== ARO9 – Aromatic amino acid aminotransferase 2, Saccharomyces cerevisiae ==

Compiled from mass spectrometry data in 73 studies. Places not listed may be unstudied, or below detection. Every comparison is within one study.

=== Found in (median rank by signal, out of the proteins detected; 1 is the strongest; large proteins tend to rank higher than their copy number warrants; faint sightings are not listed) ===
- colonies	#520 of 2500 (1 study)
- meiotic cells	#690 of 2600 (1 study)
- cultured cells	#820 of 3300 (64 studies, middle half 410 to 1400)

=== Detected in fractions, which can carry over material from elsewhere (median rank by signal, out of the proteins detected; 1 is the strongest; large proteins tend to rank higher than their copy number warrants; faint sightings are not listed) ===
- cultured cells, soluble fraction	#560 of 2700 (2 studies, 500 to 620)

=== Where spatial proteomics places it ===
- cytosol	yeast cells

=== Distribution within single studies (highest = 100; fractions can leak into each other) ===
- fractions of cultured cells: whole 100, carbonate-washed membranes 20, crude membranes 20, ER membranes, Rtn1 immunoisolation 14
- fractions of cultured cells: cytosol 100, 1,000 g pellet 7, 3,000 g pellet 6, 24,000 g pellet 5, down to 6,000 g pellet 4

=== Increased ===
- tunicamycin (4 h) vs untreated — wild-type Saccharomyces cerevisiae cells grown in SCD medium — 3.5x (n=4)
- tunicamycin (4 h) vs untreated, in rpn4 deletion cells — wild-type Saccharomyces cerevisiae cells grown in SCD medium — 2.7x (n=4)
- 37 °C for 30 min vs 25 °C — Saccharomyces cerevisiae cultures (total lysate) — 2x (n=3)
- 42 °C for 30 min vs 25 °C — Saccharomyces cerevisiae cultures (total lysate) — 2x (n=3)
- 37 °C for 30 min vs 25 °C — soluble fraction of Saccharomyces cerevisiae cultures — 2x (n=6)
- 37 °C for 30 min then recovery at 25 °C vs 25 °C — soluble fraction of Saccharomyces cerevisiae cultures — 2.1x (n=3); this study has 2 more such comparisons
- Zeocin vs untreated, in wild-type cells — chromatin fraction of alpha-factor G1-arrested Saccharomyces cerevisiae cells — 1.7x (n=3)
- 42 °C for 60 min vs 25 °C, Hsf1-depleted Msn2/4-deleted cells — Saccharomyces cerevisiae cells — 4.5x (n=3)
- 37 °C for 60 min vs 25 °C, Hsf1-depleted Msn2/4-deleted cells — Saccharomyces cerevisiae cells — 4.4x (n=3)
- Hsf1 depletion with Msn2/Msn4 deletion vs wild type, at 37 °C for 60 min — Saccharomyces cerevisiae cells — 5.9x (n=3)
- 42 °C for 30 min vs 25 °C, Hsf1-depleted Msn2/4-deleted cells — Saccharomyces cerevisiae anchor-away strain cells — 2.9x (n=3)
- Hsf1 depletion with Msn2/Msn4 deletion vs control strain, at 37 °C for 30 min — Saccharomyces cerevisiae anchor-away strain cells — 2.8x (n=3)
- GC7 vs no GC7, both in spe1 deletion under 6 h nitrogen starvation — Saccharomyces cerevisiae BY4741 yeast cells — 2.2x (n=4)
- PMR1 deletion vs wild type — Saccharomyces cerevisiae cells grown on synthetic minimal glucose medium for 24 h — 1.7x (n=3)
- ubc4 deletion vs wild type — exponentially growing Saccharomyces cerevisiae W303 cells in YEPD medium at 25 °C — 1.6x (n=3)
- heat stress (39 C) vs unstressed — formaldehyde cross-linked total lysate (low-speed clarified) of Saccharomyces cerevisiae cells expressing Myc-tagged Tpk3 — 3.4x (n=3)
- 2 h glycerol at 37°C vs glucose, wild type — Saccharomyces cerevisiae BY4741 cells — 3.5x (n=4)
- pho81 deletion vs wild type, both under phosphate starvation — Saccharomyces cerevisiae W303-derived yeast cells — 1.7x (n=3)
- atg13 pho81 double deletion vs wild type, both under phosphate starvation — Saccharomyces cerevisiae W303-derived yeast cells — 1.8x (n=3)
- 8 mM DTT (2 h) vs untreated — whole-cell homogenate of Saccharomyces cerevisiae (strain SSY122) cells grown in SCD medium — 1.8x (n=3)
- 2 ug/ml tunicamycin (3 h) vs untreated — whole-cell homogenate of Saccharomyces cerevisiae (strain SSY122) cells grown in SCD medium — 2.4x (n=3)
- ethanol vs glucose as carbon source, wild type — Saccharomyces cerevisiae cells — 68x (n=4)
- oleate vs glucose as carbon source — whole cells of Saccharomyces cerevisiae strain BY4741 — 4.4x (n=4)
- prior heat shock vs no heat shock, 1 h glucose starvation — haploid Saccharomyces cerevisiae cells grown in SCD medium — 2.5x (n=4)
- prior heat shock vs no heat shock, 1 h glucose starvation with antimycin A — haploid Saccharomyces cerevisiae cells grown in SCD medium — 1.5x (n=4)

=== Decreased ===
- nitrogen limitation (C/N 30) vs carbon limitation — Saccharomyces cerevisiae chemostat cultures at dilution rate 0.2 per hour — 14x (n=2)
- nitrogen limitation (C/N 50) vs carbon limitation — Saccharomyces cerevisiae chemostat cultures at dilution rate 0.2 per hour — 15x (n=2)
- nitrogen limitation (C/N 115) vs carbon limitation — Saccharomyces cerevisiae chemostat cultures at dilution rate 0.2 per hour — 17x (n=2)
- NatB catalytic subunit (naa20) knockout vs wild type, both in synthetic complete medium at 30 °C — BY4741 yeast cells — 2.1x (n=4)
- 5 h vs 0 h in sporulation medium — diploid SK1 budding yeast cells — 2.3x (n=3)
- 10 h vs 0 h in sporulation medium — diploid SK1 budding yeast cells — 3x (n=3)

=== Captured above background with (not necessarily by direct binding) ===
- Phb2-FLAG pull-down vs untagged wild-type control, LDS elution — anti-FLAG pull-downs from lysed mitochondria of Saccharomyces cerevisiae — quantified only in Phb2-FLAG (n=3)

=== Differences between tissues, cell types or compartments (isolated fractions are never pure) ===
- Elo3-isolated ER membranes vs whole cell lysate — Saccharomyces cerevisiae cells expressing Elo3 bait grown in SCD complete medium — 2.9x lower (n=3)
- Rtn1-isolated ER membranes vs whole cell lysate — Saccharomyces cerevisiae cells expressing Rtn1 bait grown in SCD complete medium — 3.1x lower (n=3)